Title: Caenorhabditis elegans CELE_Y41D4A.4, Transmembrane 9 superfamily member

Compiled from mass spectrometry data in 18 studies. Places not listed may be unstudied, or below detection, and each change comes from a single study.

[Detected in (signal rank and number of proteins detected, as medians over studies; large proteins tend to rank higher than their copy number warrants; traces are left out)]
whole animal: #2000 of 5500 (2 studies, 1500 to 2600)
intestine: #1400 of 2100 (1 study)
larva: #1800 of 3300 (1 study)
whole organism: #2100 of 4500 (3 studies, 2000 to 3000)
gonad: #1700 of 2700 (1 study)
whole body: #2400 of 5100 (4 studies, 1900 to 2800)
young adult: #2500 of 5200 (2 studies, 2100 to 2800)
dauer larva: #2000 of 3100 (1 study)

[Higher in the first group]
single whole adult Caenorhabditis elegans worms; adult day 10 vs adult day 1: 1.6× (n=10)

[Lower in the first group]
whole L1 larvae of Caenorhabditis elegans lin-52(n771) mutants; UV-B (60 mJ/cm2, 6 h) vs mock treatment: 1.6× (n=5)
soluble fraction of lysate from non-synchronized hsp-17 deletion Caenorhabditis elegans heated at 37 °C; added Hsp17 vs no added chaperone: 1.6× (n=4)
soluble fraction of lysate from non-synchronized hsp-17 deletion Caenorhabditis elegans heated at 37 °C; added Sip1 vs no added chaperone: 2.7× (n=4)
whole 4-day-old adult Caenorhabditis elegans EG1285 unc-47p::GFP GABAergic reporter worms; 200 µg/mL silica nanoparticles vs water mock control: 2× (n=6)

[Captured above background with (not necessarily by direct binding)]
streptavidin pull-downs from whole-worm lysates of Caenorhabditis elegans; SUTU-7::TurboID pull-down vs rab-3 promoter TurboID control pull-down: 9.6× (n=3)

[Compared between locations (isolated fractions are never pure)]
Caenorhabditis elegans; gonad vs intestine, single-worm tissue: 2.1× lower (n=6)
Caenorhabditis elegans; gonad vs intestine, tissue pooled from five worms: 3.3× lower (n=4)